== Small ribosomal subunit protein uS13 (rps13), Methanococcus maripaludis ==

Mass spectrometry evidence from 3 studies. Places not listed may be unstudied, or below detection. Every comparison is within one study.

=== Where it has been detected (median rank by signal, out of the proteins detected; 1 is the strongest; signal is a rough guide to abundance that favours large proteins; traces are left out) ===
cultured cells [no. 120 of 730 (3 studies, 100 to 120)]
cultured cells (Methanococcus maripaludis with Desulfovibrio vulgaris) [no. 420 of 3000 (1 study)]

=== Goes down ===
syntrophic coculture of Methanococcus maripaludis and Desulfovibrio vulgaris; HR2 coculture sample 1000 vs ancestral coculture: 2.6× (n=5)